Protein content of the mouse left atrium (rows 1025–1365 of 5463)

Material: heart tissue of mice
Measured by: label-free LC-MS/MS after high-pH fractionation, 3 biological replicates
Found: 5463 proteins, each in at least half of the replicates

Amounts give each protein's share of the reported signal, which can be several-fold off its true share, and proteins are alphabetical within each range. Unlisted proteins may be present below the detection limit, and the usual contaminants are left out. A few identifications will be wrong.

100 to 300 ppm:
Gene,Accession,Name
Abce1,P61222,ATP-binding cassette sub-family E member 1
Acp6,Q8BP40,Lysophosphatidic acid phosphatase type 6
Adprhl1,Q8BGK2,Inactive ADP-ribosyltransferase ARH2
Akap12,Q9WTQ5,A-kinase anchor protein 12
Aldh7a1,Q9DBF1,Alpha-aminoadipic semialdehyde dehydrogenase
Aldoc,P05063,Fructose-bisphosphate aldolase C
Anpep,P97449,Aminopeptidase N
Apip,Q9WVQ5,Methylthioribulose-1-phosphate dehydratase
Apob,E9Q414,Apolipoprotein B-100
Arhgdib,Q61599,Rho GDP-dissociation inhibitor 2
Arpc1a,Q9R0Q6,Actin-related protein 2/3 complex subunit 1A
Arpc4,P59999,Actin-related protein 2/3 complex subunit 4
As3mt,Q91WU5,Arsenite methyltransferase
Asrgl1,Q8C0M9,Isoaspartyl peptidase/L-asparaginase
Atp2b1,G5E829,Plasma membrane calcium-transporting ATPase 1
Atp5mj,P56379,"ATP synthase F(0) complex subunit j, mitochondrial"
Atp6v1b2,P62814,"V-type proton ATPase subunit B, brain isoform"
Bckdhb,Q6P3A8,"2-oxoisovalerate dehydrogenase subunit beta, mitochondrial"
Bdh1,Q80XN0,"D-beta-hydroxybutyrate dehydrogenase, mitochondrial"
C9,P06683,Complement component C9
Capg,ENSMUSP00000109705,"capping protein (actin filament), gelsolin-like"
Cavin3,Q91VJ2,Caveolae-associated protein 3
Ccdc141,E9Q8Q6,Coiled-coil domain-containing protein 141
Cdc37,Q61081,Hsp90 co-chaperone Cdc37
Chmp4b,Q9D8B3,Charged multivesicular body protein 4b
Chordc1,Q9D1P4,Cysteine and histidine-rich domain-containing protein 1
Cmbl,Q8R1G2,Carboxymethylenebutenolidase homolog
Cnpy2,Q9QXT0,Protein canopy homolog 2
Cops6,O88545,COP9 signalosome complex subunit 6
Coq3,Q8BMS4,"Ubiquinone biosynthesis O-methyltransferase, mitochondrial"
Corin,Q9Z319,Atrial natriuretic peptide-converting enzyme
Coro1c,Q9WUM4,Coronin-1C
Cox17,P56394,Cytochrome c oxidase copper chaperone
Cpox,P36552,"Oxygen-dependent coproporphyrinogen-III oxidase, mitochondrial"
Csde1,Q91W50,Cold shock domain-containing protein E1
Cse1l,Q9ERK4,Exportin-2
Ctnna3,Q65CL1,Catenin alpha-3
Ctnnb1,Q02248,Catenin beta-1
Dnajb4,Q9D832,DnaJ homolog subfamily B member 4
Dnajc11,Q5U458,DnaJ homolog subfamily C member 11
Dnajc8,Q6NZB0,DnaJ homolog subfamily C member 8
Dtna,ENSMUSP00000111498,dystrobrevin alpha
Dync1i2,O88487,Cytoplasmic dynein 1 intermediate chain 2
Dync1li1,Q8R1Q8,Cytoplasmic dynein 1 light intermediate chain 1
Dynll2,Q9D0M5,"Dynein light chain 2, cytoplasmic"
Eif3b,Q8JZQ9,Eukaryotic translation initiation factor 3 subunit B
Eif4b,Q8BGD9,Eukaryotic translation initiation factor 4B
Eif4h,Q9WUK2,Eukaryotic translation initiation factor 4H
Eif5,P59325,Eukaryotic translation initiation factor 5
Eml1,Q05BC3,Echinoderm microtubule-associated protein-like 1
Epb42,P49222,Protein 4.2
Fahd2a,Q3TC72,"Oxaloacetate tautomerase Fahd2a, mitochondrial"
Gbe1,Q9D6Y9,"1,4-alpha-glucan-branching enzyme"
Gm45753,ENSMUSP00000112174,"kallikrein B, plasma 1"
Gmps,Q3THK7,GMP synthase [glutamine-hydrolyzing]
Gnas,Q6R0H7,Guanine nucleotide-binding protein G(s) subunit alpha isoforms XLas
Golga3,ENSMUSP00000031477,"golgi autoantigen, golgin subfamily a, 3"
Gpd1l,Q3ULJ0,Glycerol-3-phosphate dehydrogenase 1-like protein
Gys1,Q9Z1E4,"Glycogen [starch] synthase, muscle"
H1-5,P43276,Histone H1.5
H2-Q10,P01898,"H-2 class I histocompatibility antigen, Q10 alpha chain"
Hagh,ENSMUSP00000113051,hydroxyacyl glutathione hydrolase
Hars1,Q61035,"Histidine--tRNA ligase, cytoplasmic"
Hectd1,ENSMUSP00000136449,HECT domain containing 1
Hnrnpab,ENSMUSP00000104731,heterogeneous nuclear ribonucleoprotein A/B
Hopx,Q8R1H0,Homeodomain-only protein
Hspa1a/Hspa1b,Q61696,Heat shock 70 kDa protein 1A
Isca2,Q9DCB8,"Iron-sulfur cluster assembly 2 homolog, mitochondrial"
Isg15,Q64339,Ubiquitin-like protein ISG15
Itih3,Q61704,Inter-alpha-trypsin inhibitor heavy chain H3
Khsrp,Q3U0V1,Far upstream element-binding protein 2
Krt8,P11679,"Keratin, type II cytoskeletal 8"
Kyat1,Q8BTY1,Kynurenine--oxoglutarate transaminase 1
Kyat3,Q71RI9,Kynurenine--oxoglutarate transaminase 3
L2hgdh,Q91YP0,"L-2-hydroxyglutarate dehydrogenase, mitochondrial"
L3hypdh,Q9CXA2,Trans-L-3-hydroxyproline dehydratase
Lrba,ENSMUSP00000103261,LPS-responsive beige-like anchor
Mapk3,Q63844,Mitogen-activated protein kinase 3
Mapre2,Q8R001,Microtubule-associated protein RP/EB family member 2
Mars1,Q68FL6,"Methionine--tRNA ligase, cytoplasmic"
Matr3,Q8K310,Matrin-3
Mlycd,Q99J39,"Malonyl-CoA decarboxylase, mitochondrial"
Mpp1,P70290,55 kDa erythrocyte membrane protein
Msrb3,ENSMUSP00000089781,methionine sulfoxide reductase B3
Myl6,Q60605,Myosin light polypeptide 6
Nceh1,Q8BLF1,Neutral cholesterol ester hydrolase 1
Nedd4,P46935,E3 ubiquitin-protein ligase NEDD4
Nid2,O88322,Nidogen-2
Nploc4,P60670,Nuclear protein localization protein 4 homolog
Nrap,Q80XB4,Nebulin-related-anchoring protein
Nutf2,P61971,Nuclear transport factor 2
Obsl1,ENSMUSP00000109197,obscurin-like 1
Otub1,Q7TQI3,Ubiquitin thioesterase OTUB1
Pacsin3,Q99JB8,Protein kinase C and casein kinase II substrate protein 3
Pakap,O54931,PALM2-AKAP2 fusion protein
Palmd,ENSMUSP00000044693,palmdelphin
Pcbp2,Q61990,Poly(rC)-binding protein 2
Pecam1,Q08481,Platelet endothelial cell adhesion molecule
Plpbp,Q9Z2Y8,Pyridoxal phosphate homeostasis protein
Por,P37040,NADPH--cytochrome P450 reductase
Ppbp,ENSMUSP00000031319,pro-platelet basic protein
Psmb4,P99026,Proteasome subunit beta type-4
Psmb7,P70195,Proteasome subunit beta type-7
Ptgfrn,Q9WV91,Prostaglandin F2 receptor negative regulator
Rpl18a,P62717,Large ribosomal subunit protein eL20
Rpl21,O09167,Large ribosomal subunit protein eL21
Rpl22,P67984,Large ribosomal subunit protein eL22
Rpl35,Q6ZWV7,Large ribosomal subunit protein uL29
Rpl35a,O55142,Large ribosomal subunit protein eL33
Rpl36a,P83882,Large ribosomal subunit protein eL42
Rpn2,Q9DBG6,Dolichyl-diphosphooligosaccharide--protein glycosyltransferase subunit 2
Rps23,P62267,Small ribosomal subunit protein uS12
Rsu1,ENSMUSP00000028059,Ras suppressor protein 1
Sars,ENSMUSP00000099685,seryl-aminoacyl-tRNA synthetase
Sgcg,P82348,Gamma-sarcoglycan
Sh3bgr,Q9WUZ7,SH3 domain-binding glutamic acid-rich protein
Slc9a3r2,ENSMUSP00000002572,"solute carrier family 9 (sodium/hydrogen exchanger), member 3 regulator 2"
Snta1,Q61234,Alpha-1-syntrophin
Snx2,Q9CWK8,Sorting nexin-2
Sri,Q6P069,Sorcin
Syne2,Q6ZWQ0,Nesprin-2
Tardbp,Q921F2,TAR DNA-binding protein 43
Tars1,Q9D0R2,"Threonine--tRNA ligase 1, cytoplasmic"
Tbc1d4,ENSMUSP00000125509,"TBC1 domain family, member 4"
Tcap,O70548,Telethonin
Timm13,P62075,Mitochondrial import inner membrane translocase subunit Tim13
Tmod1,P49813,Tropomodulin-1
Tmpo,Q61033,"Lamina-associated polypeptide 2, isoforms alpha/zeta"
Txn2,P97493,"Thioredoxin, mitochondrial"
Ubr4,A2AN08,E3 ubiquitin-protein ligase UBR4
Upf1,Q9EPU0,Regulator of nonsense transcripts 1
Vta1,Q9CR26,Vacuolar protein sorting-associated protein VTA1 homolog
Xpnpep1,ENSMUSP00000138250,"X-prolyl aminopeptidase (aminopeptidase P) 1, soluble"
Ybx3,Q9JKB3,Y-box-binding protein 3

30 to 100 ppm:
Gene,Protein id,Description
Abhd14b,ENSMUSP00000038755,abhydrolase domain containing 14b
Acad11,ENSMUSP00000043424,"acyl-Coenzyme A dehydrogenase family, member 11"
Acox1,Q9R0H0,Peroxisomal acyl-coenzyme A oxidase 1
Acsf3,Q3URE1,"Malonate--CoA ligase ACSF3, mitochondrial"
Acyp2,P56375,Acylphosphatase-2
Adhfe1,Q8R0N6,"Hydroxyacid-oxoacid transhydrogenase, mitochondrial"
Agk,Q9ESW4,"Acylglycerol kinase, mitochondrial"
Akr1b8,P45377,Aldose reductase-related protein 2
Alad,P10518,Delta-aminolevulinic acid dehydratase
Aldh9a1,Q9JLJ2,4-trimethylaminobutyraldehyde dehydrogenase
Ampd3,O08739,AMP deaminase 3
Ank3,G5E8K5,Ankyrin-3
Ap2a1,P17426,AP-2 complex subunit alpha-1
Apmap,Q9D7N9,Adipocyte plasma membrane-associated protein
Atl2,Q6PA06,Atlastin-2
Atpaf1,ENSMUSP00000135831,ATP synthase mitochondrial F1 complex assembly factor 1
B2m,P01887,Beta-2-microglobulin
Bag6,Q9Z1R2,Large proline-rich protein BAG6
Bola3,Q8CEI1,BolA-like protein 3
Bphl,Q8R164,Serine hydrolase BPHL
Btf3l4,Q9CQH7,Transcription factor BTF3 homolog 4
C7,D3YXF5,Complement component C7
C8g,Q8VCG4,Complement component C8 gamma chain
Capns1,O88456,Calpain small subunit 1
Cbr2,P08074,Carbonyl reductase [NADPH] 2
Ccdc127,Q3TC33,Coiled-coil domain-containing protein 127
Ccdc90b,Q8C3X2,"Coiled-coil domain-containing protein 90B, mitochondrial"
Cd34,Q64314,Hematopoietic progenitor cell antigen CD34
Cdh2,P15116,Cadherin-2
Chchd6,Q91VN4,MICOS complex subunit Mic25
Chmp1a,Q921W0,Charged multivesicular body protein 1a
Ciapin1,Q8WTY4,Anamorsin
Ckap5,ENSMUSP00000106970,cytoskeleton associated protein 5
Clasp1,ENSMUSP00000140019,CLIP associating protein 1
Clint1,ENSMUSP00000104883,clathrin interactor 1
Clpx,Q9JHS4,"ATP-dependent clpX-like chaperone, mitochondrial"
Cmpk1,ENSMUSP00000030491,cytidine monophosphate (UMP-CMP) kinase 1
Cnbp,P53996,CCHC-type zinc finger nucleic acid binding protein
Coq10a,ENSMUSP00000036213,coenzyme Q10 homolog A (yeast)
Coro1a,O89053,Coronin-1A
Coro1b,Q9WUM3,Coronin-1B
Cpe,Q00493,Carboxypeptidase E
Csnk2a1,Q60737,Casein kinase II subunit alpha
Csrp1,P97315,Cysteine and glycine-rich protein 1
Cstb,Q62426,Cystatin-B
Ctbp1,O88712,C-terminal-binding protein 1
Ctnnd1,P30999,Catenin delta-1
Cul1,Q9WTX6,Cullin-1
Cygb,Q9CX80,Cytoglobin
Dap3,ENSMUSP00000088456,death associated protein 3
Dcn,P28654,Decorin
Ddx19a,Q61655,ATP-dependent RNA helicase DDX19A
Dhrs7,Q9CXR1,Dehydrogenase/reductase SDR family member 7
Dhrs7c,Q8CHS7,Dehydrogenase/reductase SDR family member 7C
Dnaja3,Q99M87,"DnaJ homolog subfamily A member 3, mitochondrial"
Dpp3,Q99KK7,Dipeptidyl peptidase 3
Dpp4,P28843,Dipeptidyl peptidase 4
Dsc2,P55292,Desmocollin-2
Echdc3,Q9D7J9,"Enoyl-CoA hydratase domain-containing protein 3, mitochondrial"
Efemp1,Q8BPB5,EGF-containing fibulin-like extracellular matrix protein 1
Ehbp1l1,ENSMUSP00000037656,EH domain binding protein 1-like 1
Eif1,P48024,Eukaryotic translation initiation factor 1
Eif2s2,Q99L45,Eukaryotic translation initiation factor 2 subunit 2
Eif3g,Q9Z1D1,Eukaryotic translation initiation factor 3 subunit G
Eif3h,Q91WK2,Eukaryotic translation initiation factor 3 subunit H
Eif3i,Q9QZD9,Eukaryotic translation initiation factor 3 subunit I
Eif3j1/Eif3j2,Q3UGC7,Eukaryotic translation initiation factor 3 subunit J-A
Eif4g2,ENSMUSP00000124551,"eukaryotic translation initiation factor 4, gamma 2"
Emc1,Q8C7X2,ER membrane protein complex subunit 1
Esyt1,Q3U7R1,Extended synaptotagmin-1
Fam136a,Q9CR98,Protein FAM136A
Farsa,Q8C0C7,Phenylalanine--tRNA ligase alpha subunit
Fbln1,Q08879,Fibulin-1
Fetub,Q9QXC1,Fetuin-B
Fhod3,Q76LL6,FH1/FH2 domain-containing protein 3
Fn1,P11276,Fibronectin
Fscn1,Q61553,Fascin
Fubp1,ENSMUSP00000130145,far upstream element (FUSE) binding protein 1
Gja1,P23242,Gap junction alpha-1 protein
Glrx5,Q80Y14,"Glutaredoxin-related protein 5, mitochondrial"
Gls,D3Z7P3,"Glutaminase kidney isoform, mitochondrial"
Gng2,P63213,Guanine nucleotide-binding protein G(I)/G(S)/G(O) subunit gamma-2
Gorasp2,Q99JX3,Golgi reassembly-stacking protein 2
Grb2,Q60631,Growth factor receptor-bound protein 2
Grn,ENSMUSP00000046340,granulin
Gstm7,Q80W21,Glutathione S-transferase Mu 7
Gsto1,O09131,Glutathione S-transferase omega-1
Gstt1,Q64471,Glutathione S-transferase theta-1
Gstz1,Q9WVL0,Maleylacetoacetate isomerase
Hccs,P53702,Holocytochrome c-type synthase
Hdgf,P51859,Hepatoma-derived growth factor
Hnrnpa0,Q9CX86,Heterogeneous nuclear ribonucleoprotein A0
Hnrnpf,Q9Z2X1,Heterogeneous nuclear ribonucleoprotein F
Hspa12b,Q9CZJ2,Heat shock 70 kDa protein 12B
Ide,ENSMUSP00000121358,insulin degrading enzyme
Igf2r,Q07113,Cation-independent mannose-6-phosphate receptor
Itga6,Q61739,Integrin alpha-6
Kpna3,O35344,Importin subunit alpha-4
Lars1,Q8BMJ2,"Leucine--tRNA ligase, cytoplasmic"
Lars2,Q8VDC0,"Probable leucine--tRNA ligase, mitochondrial"
Lasp1,Q61792,LIM and SH3 domain protein 1
Lifr,P42703,Leukemia inhibitory factor receptor
Limch1,Q3UH68,LIM and calponin homology domains-containing protein 1
Lmnb2,ENSMUSP00000057291,lamin B2
Lmod2,Q3UHZ5,Leiomodin-2
Lpp,Q8BFW7,Lipoma-preferred partner homolog
Ltbp4,Q8K4G1,Latent-transforming growth factor beta-binding protein 4
Lypla1,P97823,Acyl-protein thioesterase 1
Lzic,Q8K3C3,Protein LZIC
Map7d1,A2AJI0,MAP7 domain-containing protein 1
Mat2a,Q3THS6,S-adenosylmethionine synthase isoform type-2
Mcee,Q9D1I5,"Methylmalonyl-CoA epimerase, mitochondrial"
Mff,Q6PCP5,Mitochondrial fission factor
Mlip,Q5FW52,Muscular LMNA-interacting protein
Mrpl37,Q921S7,Large ribosomal subunit protein mL37
Mt1,P02802,Metallothionein-1
Mtarc2,Q922Q1,Mitochondrial amidoxime reducing component 2
Myh3,P13541,Myosin-3
Myo18a,ENSMUSP00000130696,myosin XVIIIA
Naa15,ENSMUSP00000029303,"N(alpha)-acetyltransferase 15, NatA auxiliary subunit"
Napa,Q9DB05,Alpha-soluble NSF attachment protein
Ncam1,ENSMUSP00000130668,neural cell adhesion molecule 1
Ndufv3,ENSMUSP00000049000,NADH dehydrogenase (ubiquinone) flavoprotein 3
Nhlrc2,Q8BZW8,NHL repeat-containing protein 2
Nomo1,Q6GQT9,BOS complex subunit NOMO1
Npm1,Q61937,Nucleophosmin
Npr3,P70180,Atrial natriuretic peptide receptor 3
Nqo2,Q9JI75,Ribosyldihydronicotinamide dehydrogenase [quinone]
Nudt2,P56380,Bis(5'-nucleosyl)-tetraphosphatase [asymmetrical]
Numa1,E9Q7G0,Nuclear mitotic apparatus protein 1
Nup133,Q8R0G9,Nuclear pore complex protein Nup133
Oxnad1,Q8VE38,Oxidoreductase NAD-binding domain-containing protein 1
Oxsm,Q9D404,"3-oxoacyl-[acyl-carrier-protein] synthase, mitochondrial"
Oxsr1,Q6P9R2,Serine/threonine-protein kinase OSR1
Pafah1b2,Q61206,Platelet-activating factor acetylhydrolase IB subunit alpha2
Pdap1,Q3UHX2,28 kDa heat- and acid-stable phosphoprotein
Pdcd5,P56812,Programmed cell death protein 5
Pdlim3,O70209,PDZ and LIM domain protein 3
Pdp1,ENSMUSP00000103934,pyruvate dehyrogenase phosphatase catalytic subunit 1
Pdpr,Q7TSQ8,"Pyruvate dehydrogenase phosphatase regulatory subunit, mitochondrial"
Pdxk,Q8K183,Pyridoxal kinase
Pf4,Q9Z126,Platelet factor 4
Pfas,Q5SUR0,Phosphoribosylformylglycinamidine synthase
Phex,P70669,Phosphate-regulating neutral endopeptidase PHEX
Phospho1,Q8R2H9,Phosphoethanolamine/phosphocholine phosphatase
Pls3,Q99K51,Plastin-3
Pnpt1,Q8K1R3,"Polyribonucleotide nucleotidyltransferase 1, mitochondrial"
Ppp1cb,P62141,Serine/threonine-protein phosphatase PP1-beta catalytic subunit
Ppp1r2,Q9DCL8,Protein phosphatase inhibitor 2
Ppp1r7,Q3UM45,Protein phosphatase 1 regulatory subunit 7
Ppp2r5a,Q6PD03,Serine/threonine-protein phosphatase 2A 56 kDa regulatory subunit alpha isoform
Ppp5c,Q60676,Serine/threonine-protein phosphatase 5
Prpf19,Q99KP6,Pre-mRNA-processing factor 19
Prps1,Q9D7G0,Ribose-phosphate pyrophosphokinase 1
Psmb3,Q9R1P1,Proteasome subunit beta type-3
Psmd14,O35593,26S proteasome non-ATPase regulatory subunit 14
Psmd5,Q8BJY1,26S proteasome non-ATPase regulatory subunit 5
Psmd9,Q9CR00,26S proteasome non-ATPase regulatory subunit 9
Ptbp1,P17225,Polypyrimidine tract-binding protein 1
Ptgis,O35074,Prostacyclin synthase
Rab5a,Q9CQD1,Ras-related protein Rab-5A
Rabgap1l,A6H6A9,Rab GTPase-activating protein 1-like
Ranbp2,Q9ERU9,E3 SUMO-protein ligase RanBP2
Rnpep,Q8VCT3,Aminopeptidase B
Rpl29,P47915,Large ribosomal subunit protein eL29
Rpl36,P47964,Large ribosomal subunit protein eL36
Rps27l,Q6ZWY3,Small ribosomal subunit protein eS27-like
Rps6ka3,P18654,Ribosomal protein S6 kinase alpha-3
Sccpdh,Q8R127,Saccharopine dehydrogenase-like oxidoreductase
Sec23ip,ENSMUSP00000035610,Sec23 interacting protein
Sec24c,ENSMUSP00000045955,"Sec24 related gene family, member C (S. cerevisiae)"
Septin11,Q8C1B7,Septin-11
Serpinb1a,Q9D154,Leukocyte elastase inhibitor A
Serping1,P97290,Plasma protease C1 inhibitor
Set,Q9EQU5,Protein SET
Skp1,Q9WTX5,S-phase kinase-associated protein 1
Slc16a1,P53986,Monocarboxylate transporter 1
Slk,O54988,STE20-like serine/threonine-protein kinase
Snx5,Q9D8U8,Sorting nexin-5
Sorbs1,ENSMUSP00000097066,sorbin and SH3 domain containing 1
Sord,Q64442,Sorbitol dehydrogenase
Sqor,Q9R112,"Sulfide:quinone oxidoreductase, mitochondrial"
Stk39,Q9Z1W9,STE20/SPS1-related proline-alanine-rich protein kinase
Stx12,Q9ER00,Syntaxin-12
Sugt1,Q9CX34,Protein SGT1 homolog
Synpo2l,Q8BWB1,Synaptopodin 2-like protein
Tacc2,ENSMUSP00000081561,"transforming, acidic coiled-coil containing protein 2"
Tha1,ENSMUSP00000033230,threonine aldolase 1
Timm10,P62073,Mitochondrial import inner membrane translocase subunit Tim10
Tjp1,P39447,Tight junction protein 1
Tmed7,ENSMUSP00000120904,transmembrane emp24 protein transport domain containing 7
Tnni3k,Q5GIG6,Serine/threonine-protein kinase TNNI3K
Tomm40,Q9QYA2,Mitochondrial import receptor subunit TOM40 homolog
Tor1aip1,Q921T2,Torsin-1A-interacting protein 1
Tpd52l2,Q9CYZ2,Tumor protein D54
Tppp,Q7TQD2,Tubulin polymerization-promoting protein
Trim28,Q62318,Transcription intermediary factor 1-beta
Trim54,Q9ERP3,Tripartite motif-containing protein 54
Trip11,ENSMUSP00000021605,thyroid hormone receptor interactor 11
Ttc38,A3KMP2,Tetratricopeptide repeat protein 38
Tuba8,Q9JJZ2,Tubulin alpha-8 chain
Twf2,Q9Z0P5,Twinfilin-2
Txndc17,Q9CQM5,Thioredoxin domain-containing protein 17
Txndc5,Q91W90,Thioredoxin domain-containing protein 5
Ube2m,P61082,NEDD8-conjugating enzyme Ubc12
Uchl3/Uchl4,Q9JKB1,Ubiquitin carboxyl-terminal hydrolase isozyme L3
Vps29,Q9QZ88,Vacuolar protein sorting-associated protein 29